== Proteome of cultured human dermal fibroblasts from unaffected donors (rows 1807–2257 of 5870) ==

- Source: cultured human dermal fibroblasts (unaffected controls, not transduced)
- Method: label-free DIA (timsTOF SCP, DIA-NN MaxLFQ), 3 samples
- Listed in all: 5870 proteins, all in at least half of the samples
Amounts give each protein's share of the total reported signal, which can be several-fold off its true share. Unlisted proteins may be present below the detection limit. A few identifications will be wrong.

- DNA topoisomerase 1 (TOP1)  82 ppm
- Golgi-associated PDZ and coiled-coil motif-containing protein (GOPC)  82 ppm
- Syntaxin-5 (STX5)  82 ppm
- Neogenin (NEO1)  82 ppm
- Protein LSM12 (LSM12)  82 ppm
- Transmembrane protein 214 (TMEM214)  82 ppm
- Insulin-like growth factor 2 mRNA-binding protein 3 (IGF2BP3)  81 ppm
- COP9 signalosome complex subunit 5 (COPS5)  81 ppm
- Ubiquitin carboxyl-terminal hydrolase 24 (USP24)  81 ppm
- Zinc finger Ran-binding domain-containing protein 2 (ZRANB2)  81 ppm
- Tyrosine-protein phosphatase non-receptor type substrate 1 (SIRPA)  81 ppm
- Angiomotin-like protein 2 (AMOTL2)  81 ppm
- Eukaryotic peptide chain release factor GTP-binding subunit ERF3A (GSPT1)  81 ppm
- Golgi resident protein GCP60 (ACBD3)  81 ppm
- Leucine-rich repeat-containing protein 40 (LRRC40)  81 ppm
- Pyridoxal kinase (PDXK)  81 ppm
- Oxysterol-binding protein-related protein 3 (OSBPL3)  81 ppm
- CDKN2A-interacting protein (CDKN2AIP)  81 ppm
- Clathrin light chain A (CLTA)  80 ppm
- Layilin (LAYN)  80 ppm
- UV excision repair protein RAD23 homolog A (RAD23A)  80 ppm
- Delta-1-pyrroline-5-carboxylate dehydrogenase, mitochondrial (ALDH4A1)  80 ppm
- Developmentally-regulated GTP-binding protein 1 (DRG1)  80 ppm
- Low-density lipoprotein receptor (LDLR)  80 ppm
- U6 snRNA-associated Sm-like protein LSm3 (LSM3)  80 ppm
- Aldehyde dehydrogenase, mitochondrial (ALDH2)  80 ppm
- CD276 antigen (CD276)  80 ppm
- Translation initiation factor eIF2B subunit gamma (EIF2B3)  80 ppm
- Adenylate cyclase type 9 (ADCY9)  80 ppm
- YTH domain-containing family protein 3 (YTHDF3)  80 ppm
- Reactive oxygen species modulator 1 (ROMO1)  80 ppm
- Host cell factor 1 (HCFC1)  79 ppm
- Protein kinase C and casein kinase substrate in neurons protein 2 (PACSIN2)  79 ppm
- Hyccin (HYCC1)  79 ppm
- Ras-related protein Rab-9A (RAB9A)  79 ppm
- ER membrane protein complex subunit 2 (EMC2)  79 ppm
- COP9 signalosome complex subunit 7a (COPS7A)  79 ppm
- Cytochrome b-c1 complex subunit 8 (UQCRQ)  79 ppm
- Toll-interacting protein (TOLLIP)  79 ppm
- Vesicle transport through interaction with t-SNAREs homolog 1B (VTI1B)  79 ppm
- ATP-dependent zinc metalloprotease YME1L1 (YME1L1)  79 ppm
- Glutathione S-transferase Mu 3 (GSTM3)  79 ppm
- Transcription factor BTF3 homolog 4 (BTF3L4)  79 ppm
- Histidine--tRNA ligase, cytoplasmic (HARS1)  79 ppm
- Putative RNA-binding protein Luc7-like 1 (LUC7L)  79 ppm
- Myosin-13 (MYH13)  79 ppm
- N-acetylneuraminate-9-phosphate synthase (NANS)  79 ppm
- Splicing factor 3B subunit 3 (SF3B3)  79 ppm
- COMM domain-containing protein 10 (COMMD10)  78 ppm
- Eukaryotic translation initiation factor 2A (EIF2A)  78 ppm
- EH domain-binding protein 1 (EHBP1)  78 ppm
- Centromere/kinetochore protein zw10 homolog (ZW10)  78 ppm
- Elongation factor Ts, mitochondrial (TSFM)  78 ppm
- Malignant T-cell-amplified sequence 1 (MCTS1)  78 ppm
- RNA polymerase II-associated factor 1 homolog (PAF1)  78 ppm
- Paired mesoderm homeobox protein 1 (PRRX1)  78 ppm
- Phosphatidylinositol 4-phosphate 5-kinase type-1 gamma (PIP5K1C)  78 ppm
- Carnitine O-acetyltransferase (CRAT)  78 ppm
- Putative lipid scramblase CLPTM1 (CLPTM1)  78 ppm
- Rho-related GTP-binding protein RhoC (RHOC)  77 ppm
- Pescadillo homolog (PES1)  77 ppm
- Synaptopodin (SYNPO)  77 ppm
- DNA-directed RNA polymerase II subunit RPB1 (POLR2A)  77 ppm
- Acyl-CoA dehydrogenase family member 11 (ACAD11)  77 ppm
- Monofunctional C1-tetrahydrofolate synthase, mitochondrial (MTHFD1L)  77 ppm
- Poly [ADP-ribose] polymerase 1 (PARP1)  77 ppm
- Inorganic pyrophosphatase 2, mitochondrial (PPA2)  77 ppm
- Tumor necrosis factor receptor superfamily member 11B (TNFRSF11B)  77 ppm
- Cell growth-regulating nucleolar protein (LYAR)  77 ppm
- ER degradation-enhancing alpha-mannosidase-like protein 3 (EDEM3)  77 ppm
- Ras-related protein Rap-2c (RAP2C)  76 ppm
- Vesicle-associated membrane protein 3 (VAMP3)  76 ppm
- Tubulin-specific chaperone A (TBCA)  76 ppm
- Gamma-soluble NSF attachment protein (NAPG)  76 ppm
- Isocitrate dehydrogenase [NAD] subunit alpha, mitochondrial (IDH3A)  76 ppm
- Protocadherin Fat 1 (FAT1)  76 ppm
- NADH dehydrogenase [ubiquinone] flavoprotein 2, mitochondrial (NDUFV2)  76 ppm
- Cysteine and histidine-rich domain-containing protein 1 (CHORDC1)  76 ppm
- Heat shock 70 kDa protein 13 (HSPA13)  76 ppm
- BMP-2-inducible protein kinase (BMP2K)  76 ppm
- Muscleblind-like protein 1 (MBNL1)  76 ppm
- Phenylalanine--tRNA ligase alpha subunit (FARSA)  76 ppm
- Isovaleryl-CoA dehydrogenase, mitochondrial (IVD)  76 ppm
- Ribonuclease P protein subunit p25 (RPP25)  76 ppm
- Importin subunit alpha-4 (KPNA3)  76 ppm
- Solute carrier family 2, facilitated glucose transporter member 10 (SLC2A10)  75 ppm
- Spindlin-1 (SPIN1)  75 ppm
- CD9 antigen (CD9)  75 ppm
- CTTNBP2 N-terminal-like protein (CTTNBP2NL)  75 ppm
- Puromycin-sensitive aminopeptidase (NPEPPS)  75 ppm
- Fragile X messenger ribonucleoprotein 1 (FMR1)  75 ppm
- Major prion protein (PRNP)  75 ppm
- Symplekin (SYMPK)  75 ppm
- Secernin-1 (SCRN1)  75 ppm
- Golgin subfamily A member 4 (GOLGA4)  75 ppm
- Tetraspanin-6 (TSPAN6)  75 ppm
- Acyl-CoA:lysophosphatidylglycerol acyltransferase 1 (LPGAT1)  75 ppm
- Calcium-transporting ATPase type 2C member 1 (ATP2C1)  75 ppm
- Something about silencing protein 10 (UTP3)  74 ppm
- Sodium/calcium exchanger 1 (SLC8A1)  74 ppm
- Pleckstrin homology-like domain family A member 3 (PHLDA3)  74 ppm
- UPF0688 protein C1orf174 (C1orf174)  74 ppm
- Tyrosine-protein phosphatase non-receptor type 12 (PTPN12)  74 ppm
- Long-chain fatty acid transport protein 1 (SLC27A1)  74 ppm
- Peptidyl-prolyl cis-trans isomerase FKBP4 (FKBP4)  73 ppm
- Thioredoxin-interacting protein (TXNIP)  73 ppm
- DNA excision repair protein ERCC-5 (ERCC5)  73 ppm
- Secretory carrier-associated membrane protein 3 (SCAMP3)  73 ppm
- Exocyst complex component 4 (EXOC4)  73 ppm
- Core histone macro-H2A.2 (MACROH2A2)  73 ppm
- Pleckstrin homology domain-containing family G member 1 (PLEKHG1)  73 ppm, seen in 2 of 3
- Protein FAM50A (FAM50A)  73 ppm
- Pyruvate dehydrogenase E1 component subunit alpha, somatic form, mitochondrial (PDHA1)  73 ppm
- Putative small nuclear ribonucleoprotein G-like protein 15 (SNRPGP15/SNRPG)  73 ppm
- Nestin (NES)  73 ppm
- Neutral amino acid transporter A (SLC1A4)  73 ppm
- Large ribosomal subunit protein bL27m (MRPL27)  73 ppm
- ATP-dependent RNA helicase DDX54 (DDX54)  73 ppm
- Guanine nucleotide-binding protein-like 3 (GNL3)  72 ppm
- Zinc finger FYVE domain-containing protein 21 (ZFYVE21)  72 ppm
- Probable ATP-dependent RNA helicase DDX6 (DDX6)  72 ppm
- Golgi phosphoprotein 3 (GOLPH3)  72 ppm
- TATA element modulatory factor (TMF1)  72 ppm
- Na(+)/H(+) exchange regulatory cofactor NHE-RF2 (NHERF2)  72 ppm
- NADH dehydrogenase [ubiquinone] 1 beta subcomplex subunit 6 (NDUFB6)  72 ppm
- Exosome RNA helicase MTR4 (MTREX)  72 ppm
- STE20-like serine/threonine-protein kinase (SLK)  72 ppm
- Polypeptide N-acetylgalactosaminyltransferase 2 (GALNT2)  72 ppm
- Keratin, type I cytoskeletal 18 (KRT18)  72 ppm
- Nucleoporin p54 (NUP54)  72 ppm
- Acylglycerol kinase, mitochondrial (AGK)  72 ppm
- Transcriptional enhancer factor TEF-1 (TEAD1)  71 ppm
- SUMO-activating enzyme subunit 1 (SAE1)  71 ppm
- Aspartate aminotransferase, cytoplasmic (GOT1)  71 ppm
- Mannosyl-oligosaccharide glucosidase (MOGS)  71 ppm
- Peroxisomal bifunctional enzyme (EHHADH)  71 ppm
- ATP-dependent RNA helicase DDX42 (DDX42)  71 ppm
- ATP-dependent RNA helicase DDX39A (DDX39A)  71 ppm
- Regulation of nuclear pre-mRNA domain-containing protein 1B (RPRD1B)  71 ppm
- H/ACA ribonucleoprotein complex subunit 1 (GAR1)  71 ppm
- 26S proteasome non-ATPase regulatory subunit 14 (PSMD14)  71 ppm
- Mitochondrial antiviral-signaling protein (MAVS)  71 ppm
- Synaptobrevin homolog YKT6 (YKT6)  71 ppm
- eIF-2-alpha kinase GCN2 (EIF2AK4)  71 ppm
- Ras-related protein Rab-34 (RAB34)  71 ppm
- GMP synthase [glutamine-hydrolyzing] (GMPS)  71 ppm
- Protein FAM98B (FAM98B)  71 ppm
- Nuclear respiratory factor 1 (NRF1)  71 ppm
- ATP synthase F(0) complex subunit j, mitochondrial (ATP5MJ)  70 ppm
- YTH domain-containing family protein 2 (YTHDF2)  70 ppm
- Large ribosomal subunit protein mL49 (MRPL49)  70 ppm
- Tyrosine-protein kinase BAZ1B (BAZ1B)  70 ppm
- Nectin-2 (NECTIN2)  70 ppm
- Peptidase inhibitor 16 (PI16)  70 ppm, seen in 2 of 3
- Gamma-enolase (ENO2)  70 ppm
- Mitochondrial-processing peptidase subunit beta (PMPCB)  70 ppm
- Insulin-degrading enzyme (IDE)  70 ppm
- Glutamate-rich WD repeat-containing protein 1 (GRWD1)  70 ppm
- THO complex subunit 3 (THOC3)  70 ppm
- ATP-dependent RNA helicase DDX24 (DDX24)  70 ppm
- Copine-3 (CPNE3)  70 ppm
- 1-phosphatidylinositol 4,5-bisphosphate phosphodiesterase gamma-1 (PLCG1)  70 ppm
- Glutaredoxin-1 (GLRX)  70 ppm
- C-terminal-binding protein 1 (CTBP1)  70 ppm
- Protein canopy homolog 4 (CNPY4)  69 ppm
- Large ribosomal subunit protein uL3m (MRPL3)  69 ppm
- Sideroflexin-3 (SFXN3)  69 ppm
- Protein arginine N-methyltransferase 5 (PRMT5)  69 ppm
- Mitochondrial-processing peptidase subunit alpha (PMPCA)  69 ppm
- DNA damage-binding protein 2 (DDB2)  69 ppm
- Succinyl-CoA:3-ketoacid coenzyme A transferase 1, mitochondrial (OXCT1)  69 ppm
- Nipped-B-like protein (NIPBL)  69 ppm
- Glycogen debranching enzyme (AGL)  69 ppm
- 3-hydroxyacyl-CoA dehydrogenase type-2 (HSD17B10)  69 ppm
- Protein HEXIM1 (HEXIM1)  69 ppm
- Desmoplakin (DSP)  69 ppm
- NAD(P)H-hydrate epimerase (NAXE)  69 ppm
- Isochorismatase domain-containing protein 2 (ISOC2)  69 ppm
- Vacuolar protein sorting-associated protein 16 homolog (VPS16)  69 ppm
- Prefoldin subunit 1 (PFDN1)  69 ppm
- Junctional adhesion molecule B (JAM2)  69 ppm
- Ubiquitin-like protein NEDD8 (NEDD8)  68 ppm
- Pleiotropic regulator 1 (PLRG1)  68 ppm
- Testin (TES)  68 ppm
- 3-hydroxyisobutyryl-CoA hydrolase, mitochondrial (HIBCH)  68 ppm
- Uncharacterized protein FLJ45252 (Q6ZSR9)  68 ppm
- Proliferating cell nuclear antigen (PCNA)  68 ppm
- Proteasome subunit beta type-8 (PSMB8)  68 ppm
- Kinesin-like protein KIF23 (KIF23)  68 ppm
- WD repeat-containing protein 36 (WDR36)  68 ppm
- Small ribosomal subunit protein mS40 (MRPS18B)  68 ppm
- Ribosomal RNA-processing protein 7 homolog A (RRP7A)  68 ppm
- Intersectin-1 (ITSN1)  68 ppm
- Pleckstrin homology domain-containing family O member 2 (PLEKHO2)  68 ppm
- RNA-binding protein 15 (RBM15)  68 ppm
- Importin subunit alpha-5 (KPNA1)  67 ppm
- Beta-glucuronidase (GUSB)  67 ppm
- Thiol S-methyltransferase TMT1A (TMT1A)  67 ppm
- RNA cytosine C(5)-methyltransferase NSUN2 (NSUN2)  67 ppm
- Cullin-5 (CUL5)  67 ppm
- Golgi apparatus membrane protein TVP23 homolog B (TVP23B)  67 ppm
- Exocyst complex component 5 (EXOC5)  67 ppm
- Serine/threonine-protein kinase WNK1 (WNK1)  67 ppm
- Prefoldin subunit 2 (PFDN2)  67 ppm
- AP-1 complex subunit gamma-1 (AP1G1)  67 ppm
- BRISC complex subunit Abraxas 2 (ABRAXAS2)  67 ppm
- Serine/arginine-rich splicing factor 10 (SRSF10)  67 ppm
- N-alpha-acetyltransferase 10 (NAA10)  67 ppm
- Actin nucleation-promoting factor WASL (WASL)  67 ppm
- Eukaryotic translation initiation factor 3 subunit F (EIF3F)  67 ppm
- Disheveled-associated activator of morphogenesis 2 (DAAM2)  67 ppm
- Histone-binding protein RBBP4 (RBBP4)  67 ppm
- Dipeptidyl peptidase 3 (DPP3)  67 ppm
- VIP36-like protein (LMAN2L)  67 ppm
- Small ribosomal subunit protein mS25 (MRPS25)  67 ppm
- Ubiquitin-like modifier-activating enzyme 6 (UBA6)  67 ppm
- Protein canopy homolog 3 (CNPY3)  67 ppm
- Stathmin-2 (STMN2)  67 ppm
- Sorting nexin-4 (SNX4)  67 ppm
- Leucyl-cystinyl aminopeptidase (LNPEP)  67 ppm
- KRR1 small subunit processome component homolog (KRR1)  66 ppm
- Chromodomain-helicase-DNA-binding protein 4 (CHD4)  66 ppm
- Small ribosomal subunit protein mS39 (PTCD3)  66 ppm
- Serine/arginine-rich splicing factor 2 (SRSF2)  66 ppm
- Hsp90 co-chaperone Cdc37 (CDC37)  66 ppm
- ATP-binding cassette sub-family D member 1 (ABCD1)  66 ppm
- Protein Wnt-5a (WNT5A)  66 ppm
- High mobility group nucleosome-binding domain-containing protein 3 (HMGN3)  66 ppm
- Neurofascin (NFASC)  66 ppm
- Unconventional myosin-XVIIIa (MYO18A)  66 ppm
- Calcium homeostasis endoplasmic reticulum protein (CHERP)  66 ppm
- Protein sel-1 homolog 1 (SEL1L)  66 ppm
- Putative protein-lysine deacylase ABHD14B (ABHD14B)  66 ppm
- Protein numb homolog (NUMB)  65 ppm
- Centrosomal protein of 170 kDa (CEP170)  65 ppm
- Keratin, type I cytoskeletal 14 (KRT14)  65 ppm
- COP9 signalosome complex subunit 6 (COPS6)  65 ppm
- Tumor necrosis factor alpha-induced protein 2 (TNFAIP2)  65 ppm
- Glucosamine 6-phosphate N-acetyltransferase (GNPNAT1)  65 ppm
- Large ribosomal subunit protein mL44 (MRPL44)  65 ppm
- Four and a half LIM domains protein 3 (FHL3)  65 ppm
- Vesicle transport protein USE1 (USE1)  65 ppm
- V-type proton ATPase 116 kDa subunit a 3 (TCIRG1)  65 ppm
- Alpha-taxilin (TXLNA)  65 ppm
- Growth arrest-specific protein 1 (GAS1)  65 ppm
- Tetratricopeptide repeat protein 1 (TTC1)  65 ppm
- NADP-dependent malic enzyme (ME1)  65 ppm
- Ubiquitin carboxyl-terminal hydrolase 9X (USP9X)  64 ppm
- ADP-ribosylation factor-like protein 1 (ARL1)  64 ppm
- Proteasome activator complex subunit 3 (PSME3)  64 ppm
- Nuclear autoantigenic sperm protein (NASP)  64 ppm
- COP9 signalosome complex subunit 1 (GPS1)  64 ppm
- CCAAT/enhancer-binding protein beta (CEBPB)  64 ppm
- SH2 domain-containing protein 4A (SH2D4A)  64 ppm
- Transformer-2 protein homolog alpha (TRA2A)  64 ppm
- Ribosome-releasing factor 2, mitochondrial (GFM2)  64 ppm
- ATP synthase F(0) complex subunit 8 (MT-ATP8)  64 ppm
- Acyl-CoA (8-3)-desaturase (FADS1)  64 ppm
- AP-1 complex subunit beta-1 (AP1B1)  64 ppm
- U3 small nucleolar RNA-associated protein 6 homolog (UTP6)  64 ppm
- Cathepsin F (CTSF)  64 ppm
- Ribosome production factor 2 homolog (RPF2)  64 ppm
- DNA-directed RNA polymerase II subunit RPB3 (POLR2C)  63 ppm
- Phosphopentomutase (PGM2)  63 ppm
- Nuclear pore complex protein Nup107 (NUP107)  63 ppm
- Zinc finger CCCH domain-containing protein 4 (ZC3H4)  63 ppm
- Lipid droplet-associated hydrolase (LDAH)  63 ppm
- Small ribosomal subunit protein mS35 (MRPS35)  63 ppm
- Sterol O-acyltransferase 1 (SOAT1)  63 ppm
- ALK tyrosine kinase receptor (ALK)  63 ppm
- Nucleolar protein 16 (NOP16)  63 ppm
- Iron-sulfur cluster assembly enzyme ISCU (ISCU)  63 ppm
- Peptidyl-prolyl cis-trans isomerase D (PPID)  63 ppm
- Histone deacetylase complex subunit SAP18 (SAP18)  63 ppm
- Serine racemase (SRR)  63 ppm
- CAP-Gly domain-containing linker protein 2 (CLIP2)  63 ppm
- Transmembrane emp24 domain-containing protein 3 (TMED3)  63 ppm
- Fructose-2,6-bisphosphatase TIGAR (TIGAR)  63 ppm
- cAMP-dependent protein kinase catalytic subunit alpha (PRKACA)  62 ppm
- Scavenger receptor class F member 2 (SCARF2)  62 ppm
- Interstitial collagenase (MMP1)  62 ppm
- Cdc42-interacting protein 4 (TRIP10)  62 ppm
- Prolactin-inducible protein (PIP)  62 ppm
- Nuclear pore complex protein Nup133 (NUP133)  62 ppm
- Neuronal calcium sensor 1 (NCS1)  62 ppm
- Mitochondrial fission regulator 1-like (MTFR1L)  62 ppm
- Splicing factor 3A subunit 2 (SF3A2)  62 ppm
- Syntaxin-8 (STX8)  62 ppm
- Inverted formin-2 (INF2)  62 ppm
- Endonuclease domain-containing 1 protein (ENDOD1)  62 ppm
- Mitochondrial pyruvate carrier 2 (MPC2)  62 ppm
- Pericentriolar material 1 protein (PCM1)  62 ppm
- Armadillo repeat-containing X-linked protein 3 (ARMCX3)  62 ppm
- Pyridoxal-dependent decarboxylase domain-containing protein 1 (PDXDC1)  62 ppm
- Melanoma-associated antigen D1 (MAGED1)  62 ppm
- GTP-binding protein Rheb (RHEB)  62 ppm
- Mitochondrial import inner membrane translocase subunit Tim10 (TIMM10)  62 ppm
- Vacuolar protein sorting-associated protein 4B (VPS4B)  62 ppm
- ATP synthase F(1) complex subunit delta, mitochondrial (ATP5F1D)  62 ppm
- ATP-binding cassette sub-family E member 1 (ABCE1)  62 ppm
- Protein transport protein Sec16A (SEC16A)  61 ppm
- CD2-associated protein (CD2AP)  61 ppm
- NHL repeat-containing protein 2 (NHLRC2)  61 ppm
- Tropomodulin-2 (TMOD2)  61 ppm
- STE20/SPS1-related proline-alanine-rich protein kinase (STK39)  61 ppm
- Lipoamide acyltransferase component of branched-chain alpha-keto acid dehydrogenase complex, mitochondrial (DBT)  61 ppm
- Integrin alpha-6 (ITGA6)  61 ppm
- General transcription factor II-I (GTF2I)  61 ppm
- ADP-dependent glucokinase (ADPGK)  61 ppm
- Mannose-P-dolichol utilization defect 1 protein (MPDU1)  61 ppm
- MTOR-associated protein MEAK7 (MEAK7)  61 ppm
- U3 small nucleolar RNA-associated protein 14 homolog A (UTP14A)  61 ppm
- Complement C1q tumor necrosis factor-related protein 3 (C1QTNF3)  61 ppm
- Remodeling and spacing factor 1 (RSF1)  61 ppm
- AP-1 complex subunit mu-1 (AP1M1)  61 ppm
- UDP-N-acetylglucosamine--peptide N-acetylglucosaminyltransferase 110 kDa subunit (OGT)  61 ppm
- KH domain-containing, RNA-binding, signal transduction-associated protein 3 (KHDRBS3)  61 ppm
- Mitochondrial carrier homolog 1 (MTCH1)  61 ppm
- Tyrosine-protein phosphatase non-receptor type 11 (PTPN11)  61 ppm
- Refilin-B (RFLNB)  61 ppm
- 4-aminobutyrate aminotransferase, mitochondrial (ABAT)  61 ppm
- Nucleoporin SEH1 (SEH1L)  61 ppm
- Rab11 family-interacting protein 5 (RAB11FIP5)  60 ppm
- Tetratricopeptide repeat protein 9C (TTC9C)  60 ppm
- Protein kinase C and casein kinase substrate in neurons protein 3 (PACSIN3)  60 ppm
- Peroxisomal membrane protein 11B (PEX11B)  60 ppm
- Fibronectin type-III domain-containing protein 3A (FNDC3A)  60 ppm
- ELKS/Rab6-interacting/CAST family member 1 (ERC1)  60 ppm
- Ataxin-2-like protein (ATXN2L)  60 ppm
- Rho-associated protein kinase 1 (ROCK1)  60 ppm
- GDH/6PGL endoplasmic bifunctional protein (H6PD)  60 ppm
- Vacuolar protein sorting-associated protein 26A (VPS26A)  60 ppm
- Endothelin-converting enzyme 1 (ECE1)  60 ppm
- Sodium/potassium-transporting ATPase subunit beta-1 (ATP1B1)  60 ppm
- Regulator of microtubule dynamics protein 3 (RMDN3)  60 ppm
- Phosphofurin acidic cluster sorting protein 1 (PACS1)  60 ppm
- Transcription factor A, mitochondrial (TFAM)  60 ppm
- Enhancer of mRNA-decapping protein 4 (EDC4)  60 ppm
- Probable E3 ubiquitin-protein ligase IRF2BPL (IRF2BPL)  60 ppm
- Thyroid receptor-interacting protein 11 (TRIP11)  60 ppm
- Microtubule-associated protein 1S (MAP1S)  60 ppm
- Regulation of nuclear pre-mRNA domain-containing protein 2 (RPRD2)  60 ppm
- Cullin-1 (CUL1)  60 ppm
- 5'-AMP-activated protein kinase subunit gamma-1 (PRKAG1)  60 ppm
- Short/branched chain specific acyl-CoA dehydrogenase, mitochondrial (ACADSB)  59 ppm
- Protein O-glucosyltransferase 1 (POGLUT1)  59 ppm
- Vacuolar protein sorting-associated protein 41 homolog (VPS41)  59 ppm
- A-kinase anchor protein 17A (AKAP17A)  59 ppm
- 2-hydroxyacyl-CoA lyase 1 (HACL1)  59 ppm
- F-box-like/WD repeat-containing protein TBL1XR1 (TBL1XR1)  59 ppm
- Signal-induced proliferation-associated 1-like protein 1 (SIPA1L1)  59 ppm
- Ubiquitin-conjugating enzyme E2 variant 2 (UBE2V2)  59 ppm
- Laminin subunit beta-1 (LAMB1)  59 ppm
- Pyridoxal phosphate homeostasis protein (PLPBP)  59 ppm
- Adenylyl cyclase-associated protein 2 (CAP2)  59 ppm
- Serine/threonine-protein phosphatase 2A 56 kDa regulatory subunit delta isoform (PPP2R5D)  59 ppm
- Cyclin-dependent kinase 11A (CDK11A/CDK11B)  59 ppm
- Glutathione synthetase (GSS)  59 ppm
- Guanylate-binding protein 1 (GBP1)  59 ppm
- NBAS subunit of NRZ tethering complex (NBAS)  59 ppm
- Calpain-5 (CAPN5)  59 ppm
- Ubiquitin-conjugating enzyme E2 Q1 (UBE2Q1)  59 ppm
- Pyrroline-5-carboxylate reductase 3 (PYCR3)  59 ppm
- Neuropilin-2 (NRP2)  59 ppm
- Endoplasmic reticulum-Golgi intermediate compartment protein 3 (ERGIC3)  59 ppm
- 3-mercaptopyruvate sulfurtransferase (MPST)  59 ppm
- Phosphatidylinositol 4-phosphate 3-kinase C2 domain-containing subunit alpha (PIK3C2A)  59 ppm
- Striatin (STRN)  59 ppm
- HLA class I histocompatibility antigen, C alpha chain (HLA-C)  59 ppm
- Sister chromatid cohesion protein PDS5 homolog B (PDS5B)  59 ppm
- Protein SON (SON)  59 ppm
- Enhancer of rudimentary homolog (ERH)  59 ppm
- Large ribosomal subunit protein bL21m (MRPL21)  58 ppm
- Core-binding factor subunit beta (CBFB)  58 ppm
- Zinc finger CCCH-type antiviral protein 1 (ZC3HAV1)  58 ppm
- Small ribosomal subunit protein mS34 (MRPS34)  58 ppm
- Fascin (FSCN1)  58 ppm
- Costars family protein ABRACL (ABRACL)  58 ppm
- Cell division cycle and apoptosis regulator protein 1 (CCAR1)  58 ppm
- Cyclin-dependent kinase 2-associated protein 1 (CDK2AP1)  58 ppm
- Proteasome inhibitor PI31 subunit (PSMF1)  58 ppm
- RNA 3'-terminal phosphate cyclase (RTCA)  58 ppm
- Ragulator complex protein LAMTOR5 (LAMTOR5)  58 ppm
- Ribosomal biogenesis protein LAS1L (LAS1L)  58 ppm
- DENN domain-containing protein 10 (DENND10)  58 ppm
- Pannexin-1 (PANX1)  58 ppm
- Mitochondrial carrier homolog 2 (MTCH2)  58 ppm
- Small COPII coat GTPase SAR1B (SAR1B)  58 ppm
- Vesicle-associated membrane protein 2 (VAMP2)  58 ppm
- Nuclear pore complex protein Nup85 (NUP85)  58 ppm
- E3 ubiquitin-protein ligase CHIP (STUB1)  58 ppm
- Calmegin (CLGN)  58 ppm
- Translin (TSN)  58 ppm
- E3 ubiquitin-protein ligase MYCBP2 (MYCBP2)  58 ppm
- Small ribosomal subunit protein uS7m (MRPS7)  58 ppm
- Regulator of microtubule dynamics protein 2 (RMDN2)  57 ppm
- Merlin (NF2)  57 ppm
- Platelet-activating factor acetylhydrolase IB subunit alpha2 (PAFAH1B2)  57 ppm
- 26S proteasome non-ATPase regulatory subunit 5 (PSMD5)  57 ppm
- Lysophosphatidylcholine acyltransferase 1 (LPCAT1)  57 ppm
- Phosphatidylinositol 4-kinase type 2-alpha (PI4K2A)  57 ppm
- DnaJ homolog subfamily C member 11 (DNAJC11)  57 ppm
- Dihydropteridine reductase (QDPR)  57 ppm
- A disintegrin and metalloproteinase with thrombospondin motifs 1 (ADAMTS1)  57 ppm
- Pre-mRNA-splicing factor 38A (PRPF38A)  57 ppm
- Proton-coupled zinc antiporter SLC30A9, mitochondrial (SLC30A9)  57 ppm
- Omega-amidase NIT2 (NIT2)  57 ppm
- Serine/threonine-protein kinase 10 (STK10)  57 ppm
- Splicing factor U2AF 35 kDa subunit (U2AF1)  57 ppm
- Insulin receptor substrate 2 (IRS2)  57 ppm
- Peroxisomal 2,4-dienoyl-CoA reductase [(3E)-enoyl-CoA-producing] (DECR2)  57 ppm
- Vacuolar protein sorting-associated protein 45 (VPS45)  57 ppm
- EF-hand domain-containing protein D2 (EFHD2)  57 ppm
- SWI/SNF complex subunit SMARCC2 (SMARCC2)  57 ppm
- Rho GTPase-activating protein 17 (ARHGAP17)  57 ppm
- Dual specificity protein phosphatase 3 (DUSP3)  57 ppm
- Optineurin (OPTN)  57 ppm
- Nucleolar complex protein 3 homolog (NOC3L)  57 ppm
- Golgin subfamily A member 5 (GOLGA5)  57 ppm
- FMR1-interacting protein NUFIP2 (NUFIP2)  57 ppm
- Ubiquitin-like modifier-activating enzyme 5 (UBA5)  57 ppm
- U6 snRNA-associated Sm-like protein LSm1 (LSM1)  56 ppm
- Serine/threonine-protein phosphatase 1 regulatory subunit 10 (PPP1R10)  56 ppm
- Protein EFR3 homolog A (EFR3A)  56 ppm
- Protein RRP5 homolog (PDCD11)  56 ppm
- Leucine-rich repeat-containing protein 47 (LRRC47)  56 ppm
- Sorting nexin-12 (SNX12)  56 ppm
- Eukaryotic translation elongation factor 1 epsilon-1 (EEF1E1)  56 ppm
- Gamma-glutamylcyclotransferase (GGCT)  56 ppm
- N-alpha-acetyltransferase 50 (NAA50)  56 ppm
- Proteasome adapter and scaffold protein ECM29 (ECPAS)  56 ppm
- Misshapen-like kinase 1 (MINK1)  56 ppm
- VPS10 domain-containing receptor SorCS2 (SORCS2)  56 ppm
- EF-hand domain-containing protein D1 (EFHD1)  56 ppm
- Shiftless antiviral inhibitor of ribosomal frameshifting protein (SHFL)  56 ppm
- Lethal(2) giant larvae protein homolog 1 (LLGL1)  56 ppm
- Replication protein A 32 kDa subunit (RPA2)  56 ppm
- Protein pelota homolog (PELO)  56 ppm
- FUN14 domain-containing protein 2 (FUNDC2)  56 ppm
- Mitochondrial intermembrane space import and assembly protein 40 (CHCHD4)  56 ppm
- Tissue factor pathway inhibitor 2 (TFPI2)  56 ppm
- Pyrroline-5-carboxylate reductase 2 (PYCR2)  56 ppm
- Phosphatidate cytidylyltransferase 2 (CDS2)  56 ppm
- 17S U2 SnRNP complex component HTATSF1 (HTATSF1)  56 ppm
- Dehydrogenase/reductase SDR family member 7B (DHRS7B)  56 ppm
- E3 ubiquitin-protein ligase RBBP6 (RBBP6)  56 ppm
- Lipid droplet-regulating VLDL assembly factor AUP1 (AUP1)  56 ppm
- Torsin-1A (TOR1A)  56 ppm
- Creatine kinase B-type (CKB)  56 ppm
- Protein phosphatase 1G (PPM1G)  56 ppm
- Asparagine synthetase [glutamine-hydrolyzing] (ASNS)  56 ppm